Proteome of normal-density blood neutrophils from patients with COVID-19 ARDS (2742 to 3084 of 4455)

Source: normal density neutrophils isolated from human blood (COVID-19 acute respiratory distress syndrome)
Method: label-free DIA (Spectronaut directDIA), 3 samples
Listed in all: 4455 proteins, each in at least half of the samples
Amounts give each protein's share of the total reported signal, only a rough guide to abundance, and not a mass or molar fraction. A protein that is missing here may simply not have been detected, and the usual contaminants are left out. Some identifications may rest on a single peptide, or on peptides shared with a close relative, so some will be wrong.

SEC24B (Protein transport protein Sec24B) [O95487]: 3.9 ppm; IK (Protein Red) [Q13123]: 3.9 ppm; GK (Glycerol kinase) [P32189]: 3.9 ppm; ARHGEF7 (Rho guanine nucleotide exchange factor 7) [Q14155]: 3.9 ppm; HACD2 (Very-long-chain (3R)-3-hydroxyacyl-CoA dehydratase 2) [Q6Y1H2]: 3.9 ppm; VKORC1L1 (Vitamin K epoxide reductase complex subunit 1-like protein 1) [Q8N0U8]: 3.9 ppm; USP47 (Ubiquitin carboxyl-terminal hydrolase 47) [Q96K76]: 3.9 ppm; CCDC9 (Coiled-coil domain-containing protein 9) [Q9Y3X0]: 3.9 ppm; TMEM14C (Transmembrane protein 14C) [Q9P0S9]: 3.9 ppm; SCRN2 (Secernin-2) [Q96FV2]: 3.9 ppm; AVL9 (Late secretory pathway protein AVL9 homolog) [Q8NBF6]: 3.8 ppm; ARFGAP3 (ADP-ribosylation factor GTPase-activating protein 3) [Q9NP61]: 3.8 ppm; PRPF3 (U4/U6 small nuclear ribonucleoprotein Prp3) [O43395]: 3.8 ppm; TMBIM6 (Bax inhibitor 1) [P55061]: 3.8 ppm; WNK1 (Serine/threonine-protein kinase WNK1) [Q9H4A3]: 3.8 ppm; DDX21 (Nucleolar RNA helicase 2) [Q9NR30]: 3.8 ppm; GRPEL1 (GrpE protein homolog 1, mitochondrial) [Q9HAV7]: 3.8 ppm.
GOLPH3 (Golgi phosphoprotein 3) [Q9H4A6]: 3.8 ppm; FAM136A (Protein FAM136A) [Q96C01]: 3.8 ppm; FUCA2 (Plasma alpha-L-fucosidase) [Q9BTY2]: 3.8 ppm; LUC7L3 (Luc7-like protein 3) [O95232]: 3.8 ppm; MCM3 (DNA replication licensing factor MCM3) [P25205]: 3.8 ppm; MSRB1 (Methionine-R-sulfoxide reductase B1) [Q9NZV6]: 3.8 ppm; PRP4K (Serine/threonine-protein kinase PRP4 homolog) [Q13523]: 3.8 ppm; GMDS (GDP-mannose 4,6 dehydratase) [O60547]: 3.8 ppm; SNX17 (Sorting nexin-17) [Q15036]: 3.8 ppm; DUSP23 (Dual specificity protein phosphatase 23) [Q9BVJ7]: 3.8 ppm; FGG (Fibrinogen gamma chain) [P02679]: 3.8 ppm; TBC1D24 (TBC1 domain family member 24) [Q9ULP9]: 3.8 ppm; NPEPL1 (Probable aminopeptidase NPEPL1) [Q8NDH3]: 3.8 ppm; SIRT5 (NAD-dependent protein deacylase sirtuin-5, mitochondrial) [Q9NXA8]: 3.8 ppm; ATP5F1D (ATP synthase F(1) complex subunit delta, mitochondrial) [P30049]: 3.8 ppm; NUDT19 (Acyl-coenzyme A diphosphatase NUDT19) [A8MXV4]: 3.7 ppm; ARL11 (ADP-ribosylation factor-like protein 11) [Q969Q4]: 3.7 ppm.
STAM (Signal transducing adapter molecule 1) [Q92783]: 3.7 ppm; RBM47 (RNA-binding protein 47) [A0AV96]: 3.7 ppm; AAAS (Aladin) [Q9NRG9]: 3.7 ppm; SLC2A5 (Solute carrier family 2, facilitated glucose transporter member 5) [P22732]: 3.7 ppm; GPD1L (Glycerol-3-phosphate dehydrogenase 1-like protein) [Q8N335]: 3.7 ppm; PPP2R2D (Serine/threonine-protein phosphatase 2A 55 kDa regulatory subunit B delta isoform) [Q66LE6]: 3.7 ppm; ATP9A (Probable phospholipid-transporting ATPase IIA) [O75110]: 3.7 ppm; RALGAPB (Ral GTPase-activating protein subunit beta) [Q86X10]: 3.7 ppm; NISCH (Nischarin) [Q9Y2I1]: 3.7 ppm; UBE2F (NEDD8-conjugating enzyme UBE2F) [Q969M7]: 3.7 ppm; VSTM1 (V-set and transmembrane domain-containing protein 1) [Q6UX27]: 3.7 ppm; PRMT1 (Protein arginine N-methyltransferase 1) [Q99873]: 3.7 ppm; CLIC4 (Chloride intracellular channel protein 4) [Q9Y696]: 3.7 ppm; STAT5A (Signal transducer and activator of transcription 5A) [P42229]: 3.7 ppm; MCM7 (DNA replication licensing factor MCM7) [P33993]: 3.7 ppm; SLC25A1 (Tricarboxylate transport protein, mitochondrial) [P53007]: 3.7 ppm; GALT (Galactose-1-phosphate uridylyltransferase) [P07902]: 3.6 ppm.
CFD (Complement factor D) [P00746]: 3.6 ppm; LCMT1 (Leucine carboxyl methyltransferase 1) [Q9UIC8]: 3.6 ppm; CD37 (Leukocyte antigen CD37) [P11049]: 3.6 ppm; TRAPPC9 (Trafficking protein particle complex subunit 9) [Q96Q05]: 3.6 ppm; HDAC4 (Histone deacetylase 4) [P56524]: 3.6 ppm; DHRS7B (Dehydrogenase/reductase SDR family member 7B) [Q6IAN0]: 3.6 ppm; LSM7 (U6 snRNA-associated Sm-like protein LSm7) [Q9UK45]: 3.6 ppm; OPLAH (5-oxoprolinase) [O14841]: 3.6 ppm; UBE2H (Ubiquitin-conjugating enzyme E2 H) [P62256]: 3.6 ppm; RGS18 (Regulator of G-protein signaling 18) [Q9NS28]: 3.6 ppm; PFKFB3 (6-phosphofructo-2-kinase/fructose-2,6-bisphosphatase 3) [Q16875]: 3.6 ppm; PQBP1 (Polyglutamine-binding protein 1) [O60828]: 3.6 ppm; CPVL (Probable serine carboxypeptidase CPVL) [Q9H3G5]: 3.6 ppm; XRCC1 (DNA repair protein XRCC1) [P18887]: 3.6 ppm; UROD (Uroporphyrinogen decarboxylase) [P06132]: 3.6 ppm; OGFRL1 (Opioid growth factor receptor-like protein 1) [Q5TC84]: 3.6 ppm; GAS7 (Growth arrest-specific protein 7) [O60861]: 3.6 ppm.
FNDC3B (Fibronectin type III domain-containing protein 3B) [Q53EP0]: 3.6 ppm; SCARB2 (Lysosome membrane protein 2) [Q14108]: 3.6 ppm; BTF3L4 (Transcription factor BTF3 homolog 4) [Q96K17]: 3.6 ppm; CARD8 (Caspase recruitment domain-containing protein 8) [Q9Y2G2]: 3.6 ppm; POGZ (Pogo transposable element with ZNF domain) [Q7Z3K3]: 3.6 ppm; RENBP (N-acylglucosamine 2-epimerase) [P51606]: 3.6 ppm; CD33 (Myeloid cell surface antigen CD33) [P20138]: 3.6 ppm; PAPOLA (Poly(A) polymerase alpha) [P51003]: 3.5 ppm; PIP4P1 (Type 1 phosphatidylinositol 4,5-bisphosphate 4-phosphatase) [Q86T03]: 3.5 ppm; SRSF4 (Serine/arginine-rich splicing factor 4) [Q08170]: 3.5 ppm; UBE2L5 (Ubiquitin-conjugating enzyme E2 L5) [A0A1B0GUS4]: 3.5 ppm; RBM4 (RNA-binding protein 4) [Q9BWF3]: 3.5 ppm; TRIR (Telomerase RNA component interacting RNase) [Q9BQ61]: 3.5 ppm; ITCH (E3 ubiquitin-protein ligase Itchy homolog) [Q96J02]: 3.5 ppm; MBD1 (Methyl-CpG-binding domain protein 1) [Q9UIS9]: 3.5 ppm; METAP1 (Methionine aminopeptidase 1) [P53582]: 3.5 ppm; GATAD2A (Transcriptional repressor p66-alpha) [Q86YP4]: 3.5 ppm.
FLYWCH2 (FLYWCH family member 2) [Q96CP2]: 3.5 ppm; OSBPL11 (Oxysterol-binding protein-related protein 11) [Q9BXB4]: 3.5 ppm; PPIG (Peptidyl-prolyl cis-trans isomerase G) [Q13427]: 3.5 ppm; SGSH (N-sulphoglucosamine sulphohydrolase) [P51688]: 3.5 ppm; DPP9 (Dipeptidyl peptidase 9) [Q86TI2]: 3.5 ppm; HTRA2 (Serine protease HTRA2, mitochondrial) [O43464]: 3.5 ppm; TOR2A (Torsin-2A) [Q5JU69]: 3.5 ppm; HIBADH (3-hydroxyisobutyrate dehydrogenase, mitochondrial) [P31937]: 3.5 ppm; LAT2 (Linker for activation of T-cells family member 2) [Q9GZY6]: 3.5 ppm; ZNF185 (Zinc finger protein 185) [O15231]: 3.5 ppm; STX8 (Syntaxin-8) [Q9UNK0]: 3.4 ppm; MAX (Protein max) [P61244]: 3.4 ppm; RBM22 (Pre-mRNA-splicing factor RBM22) [Q9NW64]: 3.4 ppm; FIS1 (Mitochondrial fission 1 protein) [Q9Y3D6]: 3.4 ppm; IL1RN (Interleukin-1 receptor antagonist protein) [P18510]: 3.4 ppm; TIA1 (Cytotoxic granule associated RNA binding protein TIA1) [P31483]: 3.4 ppm; LSM1 (U6 snRNA-associated Sm-like protein LSm1) [O15116]: 3.4 ppm.
TERF2 (Telomeric repeat-binding factor 2) [Q15554]: 3.4 ppm; PFKFB4 (6-phosphofructo-2-kinase/fructose-2,6-bisphosphatase 4) [Q16877]: 3.4 ppm; COMMD4 (COMM domain-containing protein 4) [Q9H0A8]: 3.4 ppm; RBP7 (Retinoid-binding protein 7) [Q96R05]: 3.4 ppm; RASA1 (Ras GTPase-activating protein 1) [P20936]: 3.4 ppm; JPT2 (Jupiter microtubule associated homolog 2) [Q9H910]: 3.4 ppm; SEC23B (Protein transport protein Sec23B) [Q15437]: 3.4 ppm; STRN3 (Striatin-3) [Q13033]: 3.4 ppm; PKP1 (Plakophilin-1) [Q13835]: 3.3 ppm; TTR (Transthyretin) [P02766]: 3.3 ppm; CSTF1 (Cleavage stimulation factor subunit 1) [Q05048]: 3.3 ppm; PNPO (Pyridoxine-5'-phosphate oxidase) [Q9NVS9]: 3.3 ppm; SNX20 (Sorting nexin-20) [Q7Z614]: 3.3 ppm; GCHFR (GTP cyclohydrolase 1 feedback regulatory protein) [P30047]: 3.3 ppm; COPS7B (COP9 signalosome complex subunit 7b) [Q9H9Q2]: 3.3 ppm; TDRD12 (Putative ATP-dependent RNA helicase TDRD12) [Q587J7]: 3.3 ppm; DBR1 (Lariat debranching enzyme) [Q9UK59]: 3.3 ppm.
NSUN2 (RNA cytosine C(5)-methyltransferase NSUN2) [Q08J23]: 3.3 ppm; COMMD3 (COMM domain-containing protein 3) [Q9UBI1]: 3.3 ppm; FAM177A1 (Protein FAM177A1) [Q8N128]: 3.3 ppm; NUBP1 (Cytosolic Fe-S cluster assembly factor NUBP1) [P53384]: 3.3 ppm; TRAPPC12 (Trafficking protein particle complex subunit 12) [Q8WVT3]: 3.3 ppm; SPRYD4 (SPRY domain-containing protein 4) [Q8WW59]: 3.3 ppm; PRPF38B (Pre-mRNA-splicing factor 38B) [Q5VTL8]: 3.3 ppm; WDFY3 (WD repeat and FYVE domain-containing protein 3) [Q8IZQ1]: 3.3 ppm; PLS1 (Plastin-1) [Q14651]: 3.3 ppm; TECPR2 (Tectonin beta-propeller repeat-containing protein 2) [O15040]: 3.3 ppm; CYP20A1 (Cytochrome P450 20A1) [Q6UW02]: 3.3 ppm; NBAS (NBAS subunit of NRZ tethering complex) [A2RRP1]: 3.2 ppm; COPS8 (COP9 signalosome complex subunit 8) [Q99627]: 3.2 ppm; PNMA3 (Paraneoplastic antigen Ma3) [Q9UL41]: 3.2 ppm; PIP4K2C (Phosphatidylinositol 5-phosphate 4-kinase type-2 gamma) [Q8TBX8]: 3.2 ppm; NMNAT1 (Nicotinamide/nicotinic acid mononucleotide adenylyltransferase 1) [Q9HAN9]: 3.2 ppm; ATM (Serine-protein kinase ATM) [Q13315]: 3.2 ppm.
NDUFA11 (NADH dehydrogenase [ubiquinone] 1 alpha subcomplex subunit 11) [Q86Y39]: 3.2 ppm; CRYZ (Quinone oxidoreductase) [Q08257]: 3.2 ppm; PIK3C3 (Phosphatidylinositol 3-kinase catalytic subunit type 3) [Q8NEB9]: 3.2 ppm; EIF4G3 (Eukaryotic translation initiation factor 4 gamma 3) [O43432]: 3.2 ppm; PTPN9 (Tyrosine-protein phosphatase non-receptor type 9) [P43378]: 3.2 ppm; MRI1 (Methylthioribose-1-phosphate isomerase) [Q9BV20]: 3.1 ppm; SYMPK (Symplekin) [Q92797]: 3.1 ppm; PRAF2 (PRA1 family protein 2) [O60831]: 3.1 ppm; GALK2 (N-acetylgalactosamine kinase) [Q01415]: 3.1 ppm; KIF13A (Kinesin-like protein KIF13A) [Q9H1H9]: 3.1 ppm; GATD1 (Glutamine amidotransferase-like class 1 domain-containing protein 1) [Q8NB37]: 3.1 ppm; INPP4A (Inositol polyphosphate-4-phosphatase type I A) [Q96PE3]: 3.1 ppm; N4BP1 (NEDD4-binding protein 1) [O75113]: 3.1 ppm; PLBD2 (Putative phospholipase B-like 2) [Q8NHP8]: 3.1 ppm; ABHD12 (Lysophosphatidylserine lipase ABHD12) [Q8N2K0]: 3.1 ppm; TNIP1 (TNFAIP3-interacting protein 1) [Q15025]: 3.1 ppm; ACOT1 (Acyl-coenzyme A thioesterase 1) [Q86TX2]: 3.1 ppm.
EIF2A (Eukaryotic translation initiation factor 2A) [Q9BY44]: 3.1 ppm; SPART (Spartin) [Q8N0X7]: 3.1 ppm; ORMDL1 (ORM1-like protein 1) [Q9P0S3]: 3.1 ppm; PPP6R3 (Serine/threonine-protein phosphatase 6 regulatory subunit 3) [Q5H9R7]: 3.1 ppm; TM9SF4 (Transmembrane 9 superfamily member 4) [Q92544]: 3.1 ppm; KLC4 (Kinesin light chain 4) [Q9NSK0]: 3.1 ppm; MELK (Maternal embryonic leucine zipper kinase) [Q14680]: 3.1 ppm; SELENOH (Selenoprotein H) [Q8IZQ5]: 3.1 ppm; CENPC (Centromere protein C) [Q03188]: 3 ppm; PELP1 (Proline-, glutamic acid- and leucine-rich protein 1) [Q8IZL8]: 3 ppm; ABHD17B (Alpha/beta hydrolase domain-containing protein 17B) [Q5VST6]: 3 ppm; IQSEC1 (IQ motif and SEC7 domain-containing protein 1) [Q6DN90]: 3 ppm; GABPA (GA-binding protein alpha chain) [Q06546]: 3 ppm; HIKESHI (Protein Hikeshi) [Q53FT3]: 3 ppm; POLDIP3 (Polymerase delta-interacting protein 3) [Q9BY77]: 3 ppm; POF1B (Protein POF1B) [Q8WVV4]: 3 ppm; AKR1C1 (Aldo-keto reductase family 1 member C1) [Q04828]: 3 ppm.
RHOT2 (Mitochondrial Rho GTPase 2) [Q8IXI1]: 3 ppm; GGPS1 (Geranylgeranyl pyrophosphate synthase) [O95749]: 3 ppm; CCS (Copper chaperone for superoxide dismutase) [O14618]: 3 ppm; CRYZL1 (Quinone oxidoreductase-like protein 1) [O95825]: 3 ppm; OGT (UDP-N-acetylglucosamine--peptide N-acetylglucosaminyltransferase 110 kDa subunit) [O15294]: 3 ppm; MPC2 (Mitochondrial pyruvate carrier 2) [O95563]: 3 ppm; SKIC2 (Superkiller complex protein 2) [Q15477]: 3 ppm; PTEN (Phosphatidylinositol 3,4,5-trisphosphate 3-phosphatase and dual-specificity protein phosphatase PTEN) [P60484]: 3 ppm; SOS2 (Son of sevenless homolog 2) [Q07890]: 3 ppm; ARHGAP17 (Rho GTPase-activating protein 17) [Q68EM7]: 3 ppm; PPP1CC (Serine/threonine-protein phosphatase PP1-gamma catalytic subunit) [P36873]: 3 ppm; WASHC3 (WASH complex subunit 3) [Q9Y3C0]: 3 ppm; CIAO2A (Cytosolic iron-sulfur assembly component 2A) [Q9H5X1]: 3 ppm; RTF1 (RNA polymerase-associated protein RTF1 homolog) [Q92541]: 3 ppm; DIABLO (Diablo IAP-binding mitochondrial protein) [Q9NR28]: 3 ppm; AUP1 (Lipid droplet-regulating VLDL assembly factor AUP1) [Q9Y679]: 2.9 ppm; TRAPPC2L (Trafficking protein particle complex subunit 2-like protein) [Q9UL33]: 2.9 ppm.
GLIPR1 (Glioma pathogenesis-related protein 1) [P48060]: 2.9 ppm; RPL36A (Large ribosomal subunit protein eL42) [P83881]: 2.9 ppm; DIS3 (Exosome complex exonuclease RRP44) [Q9Y2L1]: 2.9 ppm; MIX23 (Protein MIX23) [Q4VC31]: 2.9 ppm; UEVLD (Ubiquitin-conjugating enzyme E2 variant 3) [Q8IX04]: 2.9 ppm; TRAFD1 (TRAF-type zinc finger domain-containing protein 1) [O14545]: 2.9 ppm; CDC73 (Parafibromin) [Q6P1J9]: 2.9 ppm; ZFR (Zinc finger RNA-binding protein) [Q96KR1]: 2.9 ppm; RUNX1 (Runt-related transcription factor 1) [Q01196]: 2.9 ppm; ATG5 (Autophagy protein 5) [Q9H1Y0]: 2.9 ppm; ADGRE1 (Adhesion G protein-coupled receptor E1) [Q14246]: 2.9 ppm; IGHM (Immunoglobulin heavy constant mu) [P01871]: 2.9 ppm; UBXN4 (UBX domain-containing protein 4) [Q92575]: 2.9 ppm; UBXN7 (UBX domain-containing protein 7) [O94888]: 2.9 ppm; SERPING1 (Plasma protease C1 inhibitor) [P05155]: 2.9 ppm; NHLRC3 (NHL repeat-containing protein 3) [Q5JS37]: 2.9 ppm; MFF (Mitochondrial fission factor) [Q9GZY8]: 2.9 ppm.
ARFIP1 (Arfaptin-1) [P53367]: 2.9 ppm; MON1B (Vacuolar fusion protein MON1 homolog B) [Q7L1V2]: 2.9 ppm; ZC3H15 (Zinc finger CCCH domain-containing protein 15) [Q8WU90]: 2.9 ppm; DR1 (Protein Dr1) [Q01658]: 2.8 ppm; NELFB (Negative elongation factor B) [Q8WX92]: 2.8 ppm; ARL6IP6 (ADP-ribosylation factor-like protein 6-interacting protein 6) [Q8N6S5]: 2.8 ppm; EIF5B (Eukaryotic translation initiation factor 5B) [O60841]: 2.8 ppm; CCZ1B/CCZ1 (Vacuolar fusion protein CCZ1 homolog B) [P86790]: 2.8 ppm; LY75 (Lymphocyte antigen 75) [O60449]: 2.8 ppm; FIP1L1 (Pre-mRNA 3'-end-processing factor FIP1) [Q6UN15]: 2.8 ppm; SGTB (Small glutamine-rich tetratricopeptide repeat-containing protein beta) [Q96EQ0]: 2.8 ppm; TBC1D2 (TBC1 domain family member 2A) [Q9BYX2]: 2.8 ppm; P2RY13 (P2Y purinoceptor 13) [Q9BPV8]: 2.8 ppm; CC2D1B (Coiled-coil and C2 domain-containing protein 1B) [Q5T0F9]: 2.8 ppm; YY1 (Transcriptional repressor protein YY1) [P25490]: 2.8 ppm; RAF1 (RAF proto-oncogene serine/threonine-protein kinase) [P04049]: 2.8 ppm; FAAH (Fatty-acid amide hydrolase 1) [O00519]: 2.8 ppm.
PLGRKT (Plasminogen receptor (KT)) [Q9HBL7]: 2.8 ppm; SMARCB1 (SWI/SNF-related matrix-associated actin-dependent regulator of chromatin subfamily B member 1) [Q12824]: 2.8 ppm; TDRD7 (Tudor domain-containing protein 7) [Q8NHU6]: 2.8 ppm; MFN2 (Mitofusin-2) [O95140]: 2.8 ppm; PAPSS2 (Bifunctional 3'-phosphoadenosine 5'-phosphosulfate synthase 2) [O95340]: 2.8 ppm; PPP2R5C (Serine/threonine-protein phosphatase 2A 56 kDa regulatory subunit gamma isoform) [Q13362]: 2.8 ppm; DDX60L (Probable ATP-dependent RNA helicase DDX60-like) [Q5H9U9]: 2.8 ppm; ARHGAP26 (Rho GTPase-activating protein 26) [Q9UNA1]: 2.7 ppm; UBL5 (Ubiquitin-like protein 5) [Q9BZL1]: 2.7 ppm; PRRC2C (Protein PRRC2C) [Q9Y520]: 2.7 ppm; BRCC3 (Lys-63-specific deubiquitinase BRCC36) [P46736]: 2.7 ppm; THOC2 (THO complex subunit 2) [Q8NI27]: 2.7 ppm; CTDP1 (RNA polymerase II subunit A C-terminal domain phosphatase) [Q9Y5B0]: 2.7 ppm; UBAP1 (Ubiquitin-associated protein 1) [Q9NZ09]: 2.7 ppm; CERS2 (Ceramide synthase 2) [Q96G23]: 2.7 ppm; KCNJ15 (ATP-sensitive inward rectifier potassium channel 15) [Q99712]: 2.7 ppm; FXR1 (RNA-binding protein FXR1) [P51114]: 2.7 ppm.
CP (Ceruloplasmin) [P00450]: 2.7 ppm; AOC1 (Diamine oxidase [copper-containing]) [P19801]: 2.7 ppm; MDC1 (Mediator of DNA damage checkpoint protein 1) [Q14676]: 2.7 ppm; ASPSCR1 (Tether containing UBX domain for GLUT4) [Q9BZE9]: 2.7 ppm; PPME1 (Protein phosphatase methylesterase 1) [Q9Y570]: 2.7 ppm; RFC2 (Replication factor C subunit 2) [P35250]: 2.7 ppm; VMP1 (Vacuole membrane protein 1) [Q96GC9]: 2.7 ppm; MON2 (Protein MON2 homolog) [Q7Z3U7]: 2.7 ppm; NDUFS6 (NADH dehydrogenase [ubiquinone] iron-sulfur protein 6, mitochondrial) [O75380]: 2.7 ppm; SLMAP (Sarcolemmal membrane-associated protein) [Q14BN4]: 2.7 ppm; HAT1 (Histone acetyltransferase type B catalytic subunit) [O14929]: 2.7 ppm; MORC3 (MORC family CW-type zinc finger protein 3) [Q14149]: 2.7 ppm; CHKB (Choline/ethanolamine kinase) [Q9Y259]: 2.7 ppm; RETREG3 (Reticulophagy regulator 3) [Q86VR2]: 2.7 ppm; CRYL1 (Lambda-crystallin homolog) [Q9Y2S2]: 2.7 ppm; PITPNM1 (Membrane-associated phosphatidylinositol transfer protein 1) [O00562]: 2.7 ppm; COX7A2 (Cytochrome c oxidase subunit 7A2, mitochondrial) [P14406]: 2.6 ppm.
MSH2 (DNA mismatch repair protein Msh2) [P43246]: 2.6 ppm; WDR91 (WD repeat-containing protein 91) [A4D1P6]: 2.6 ppm; OVCA2 (Esterase OVCA2) [Q8WZ82]: 2.6 ppm; PPIF (Peptidyl-prolyl cis-trans isomerase F, mitochondrial) [P30405]: 2.6 ppm; ATP5MJ (ATP synthase F(0) complex subunit j, mitochondrial) [P56378]: 2.6 ppm; LTC4S (Leukotriene C4 synthase) [Q16873]: 2.6 ppm; CORO2A (Coronin-2A) [Q92828]: 2.6 ppm; SHKBP1 (SH3KBP1-binding protein 1) [Q8TBC3]: 2.6 ppm; ACAD8 (Isobutyryl-CoA dehydrogenase, mitochondrial) [Q9UKU7]: 2.6 ppm; TMEM120A (Transmembrane protein 120A) [Q9BXJ8]: 2.6 ppm; DIP2A (Disco-interacting protein 2 homolog A) [Q14689]: 2.6 ppm; NECAP1 (Adaptin ear-binding coat-associated protein 1) [Q8NC96]: 2.6 ppm; OSBPL9 (Oxysterol-binding protein-related protein 9) [Q96SU4]: 2.6 ppm; TM7SF3 (Transmembrane 7 superfamily member 3) [Q9NS93]: 2.6 ppm; DUT (Deoxyuridine 5'-triphosphate nucleotidohydrolase, mitochondrial) [P33316]: 2.6 ppm; RFC4 (Replication factor C subunit 4) [P35249]: 2.6 ppm; SHC1 (SHC-transforming protein 1) [P29353]: 2.6 ppm.
LHPP (Phospholysine phosphohistidine inorganic pyrophosphate phosphatase) [Q9H008]: 2.6 ppm; BLK (Tyrosine-protein kinase Blk) [P51451]: 2.6 ppm; PLOD1 (Procollagen-lysine,2-oxoglutarate 5-dioxygenase 1) [Q02809]: 2.6 ppm; PFN3 (Profilin-3) [P60673]: 2.6 ppm; AIG1 (Androgen-induced gene 1 protein) [Q9NVV5]: 2.6 ppm; LAMTOR5 (Ragulator complex protein LAMTOR5) [O43504]: 2.6 ppm; SEC24A (Protein transport protein Sec24A) [O95486]: 2.6 ppm; EIF1 (Eukaryotic translation initiation factor 1) [P41567]: 2.5 ppm; ERN1 (Serine/threonine-protein kinase/endoribonuclease IRE1) [O75460]: 2.5 ppm; HMGN5 (High mobility group nucleosome-binding domain-containing protein 5) [P82970]: 2.5 ppm; PRKAB1 (5'-AMP-activated protein kinase subunit beta-1) [Q9Y478]: 2.5 ppm; HSD17B7 (3-keto-steroid reductase/17-beta-hydroxysteroid dehydrogenase 7) [P56937]: 2.5 ppm; RNF13 (E3 ubiquitin-protein ligase RNF13) [O43567]: 2.5 ppm; NIF3L1 (NIF3-like protein 1) [Q9GZT8]: 2.5 ppm; WASHC2A (WASH complex subunit 2A) [Q641Q2]: 2.5 ppm; BABAM1 (BRISC and BRCA1-A complex member 1) [Q9NWV8]: 2.5 ppm; ROCK2 (Rho-associated protein kinase 2) [O75116]: 2.5 ppm.
FNTB (Protein farnesyltransferase subunit beta) [P49356]: 2.5 ppm; ERG28 (Ergosterol biosynthetic protein 28 homolog) [Q9UKR5]: 2.5 ppm; TUBGCP2 (Gamma-tubulin complex component 2) [Q9BSJ2]: 2.5 ppm; KPNA1 (Importin subunit alpha-5) [P52294]: 2.5 ppm; ALDH1B1 (Aldehyde dehydrogenase X, mitochondrial) [P30837]: 2.5 ppm; CREBBP (CREB-binding protein) [Q92793]: 2.5 ppm; CSF2RA (Granulocyte-macrophage colony-stimulating factor receptor subunit alpha) [P15509]: 2.5 ppm; CYB561D2 (Transmembrane reductase CYB561D2) [O14569]: 2.5 ppm; PCIF1 (mRNA (2'-O-methyladenosine-N(6)-)-methyltransferase) [Q9H4Z3]: 2.5 ppm; NTPCR (Cancer-related nucleoside-triphosphatase) [Q9BSD7]: 2.5 ppm; TMC6 (Transmembrane channel-like protein 6) [Q7Z403]: 2.5 ppm; PCBD2 (Pterin-4-alpha-carbinolamine dehydratase 2) [Q9H0N5]: 2.5 ppm; TMEM214 (Transmembrane protein 214) [Q6NUQ4]: 2.5 ppm; PTGES2 (Prostaglandin E synthase 2) [Q9H7Z7]: 2.5 ppm; NCAPD2 (Condensin complex subunit 1) [Q15021]: 2.5 ppm; TACC3 (Transforming acidic coiled-coil-containing protein 3) [Q9Y6A5]: 2.5 ppm; CHD1 (Chromodomain-helicase-DNA-binding protein 1) [O14646]: 2.5 ppm.
PPFIA1 (Liprin-alpha-1) [Q13136]: 2.5 ppm; HDDC2 (5'-deoxynucleotidase HDDC2) [Q7Z4H3]: 2.5 ppm; MCM2 (DNA replication licensing factor MCM2) [P49736]: 2.5 ppm; DNPEP (Aspartyl aminopeptidase) [Q9ULA0]: 2.5 ppm; NT5DC1 (5'-nucleotidase domain-containing protein 1) [Q5TFE4]: 2.4 ppm; PSMB5 (Proteasome subunit beta type-5) [P28074]: 2.4 ppm; PMPCB (Mitochondrial-processing peptidase subunit beta) [O75439]: 2.4 ppm; SIPA1L1 (Signal-induced proliferation-associated 1-like protein 1) [O43166]: 2.4 ppm; PPP1R8 (Nuclear inhibitor of protein phosphatase 1) [Q12972]: 2.4 ppm; LYPLAL1 (Lysophospholipase-like protein 1) [Q5VWZ2]: 2.4 ppm; ASMTL (Probable bifunctional dTTP/UTP pyrophosphatase/methyltransferase protein) [O95671]: 2.4 ppm; RNASEH2B (Ribonuclease H2 subunit B) [Q5TBB1]: 2.4 ppm; CISD1 (CDGSH iron-sulfur domain-containing protein 1) [Q9NZ45]: 2.4 ppm; TXNRD2 (Thioredoxin reductase 2, mitochondrial) [Q9NNW7]: 2.4 ppm; RAD23A (UV excision repair protein RAD23 homolog A) [P54725]: 2.4 ppm; ARAP3 (Arf-GAP with Rho-GAP domain, ANK repeat and PH domain-containing protein 3) [Q8WWN8]: 2.4 ppm; SOWAHD (Ankyrin repeat domain-containing protein SOWAHD) [A6NJG2]: 2.4 ppm.
RETREG2 (Reticulophagy regulator 2) [Q8NC44]: 2.4 ppm; CPQ (Carboxypeptidase Q) [Q9Y646]: 2.4 ppm; KTN1 (Kinectin) [Q86UP2]: 2.4 ppm; C3AR1 (C3a anaphylatoxin chemotactic receptor) [Q16581]: 2.4 ppm; PSPH (Phosphoserine phosphatase) [P78330]: 2.4 ppm; ADAP1 (Arf-GAP with dual PH domain-containing protein 1) [O75689]: 2.4 ppm; ENY2 (Transcription and mRNA export factor ENY2) [Q9NPA8]: 2.4 ppm; C1GALT1C1 (C1GALT1-specific chaperone 1) [Q96EU7]: 2.4 ppm; WDR7 (WD repeat-containing protein 7) [Q9Y4E6]: 2.4 ppm; NUDT2 (Bis(5'-nucleosyl)-tetraphosphatase [asymmetrical]) [P50583]: 2.4 ppm; AKT1 (RAC-alpha serine/threonine-protein kinase) [P31749]: 2.4 ppm; RABGGTA (Geranylgeranyl transferase type-2 subunit alpha) [Q92696]: 2.4 ppm; DPF2 (Zinc finger protein ubi-d4) [Q92785]: 2.4 ppm; RHOF (Rho-related GTP-binding protein RhoF) [Q9HBH0]: 2.4 ppm; STAMBP (STAM-binding protein) [O95630]: 2.4 ppm; VPS37B (Vacuolar protein sorting-associated protein 37B) [Q9H9H4]: 2.4 ppm; FRG1 (Protein FRG1) [Q14331]: 2.4 ppm.
RNF114 (E3 ubiquitin-protein ligase RNF114) [Q9Y508]: 2.4 ppm; KIF2A (Kinesin-like protein KIF2A) [O00139]: 2.4 ppm; APCS (Serum amyloid P-component) [P02743]: 2.4 ppm.